B4DUT2 (Protein KRI1 homolog), Homo sapiens

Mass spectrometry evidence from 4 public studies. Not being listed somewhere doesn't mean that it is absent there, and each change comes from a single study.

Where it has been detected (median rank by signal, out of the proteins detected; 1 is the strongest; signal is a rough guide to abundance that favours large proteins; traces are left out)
- SEM cells — rank 1500 of 8100 (1 study)
- T2 cells — rank 1900 of 4700 (1 study)
- U-87 MG cells — rank 3200 of 7400 (1 study)
- HaCaT cells — rank 3700 of 8400 (1 study)
- GAMG cells — rank 3600 of 7400 (1 study)

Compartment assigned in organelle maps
- nucleolus — HEK293 cells